## rpl35a – 60S ribosomal protein L35a, Xenopus tropicalis

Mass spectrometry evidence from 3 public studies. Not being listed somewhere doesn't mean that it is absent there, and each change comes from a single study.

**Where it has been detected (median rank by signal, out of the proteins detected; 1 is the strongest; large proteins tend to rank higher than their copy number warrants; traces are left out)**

  embryo; no. 360 of 1900 (1 study)
  toe tip; no. 700 of 2300 (1 study)
  back skin; no. 840 of 2100 (1 study)
  toe tip with claw; no. 920 of 2100 (1 study)

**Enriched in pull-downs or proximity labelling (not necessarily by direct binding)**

  HA-E2f1 pull-down vs control pull-down [anti-HA immunoprecipitates from stage 8 Xenopus tropicalis embryos]: 3.4x (n=2)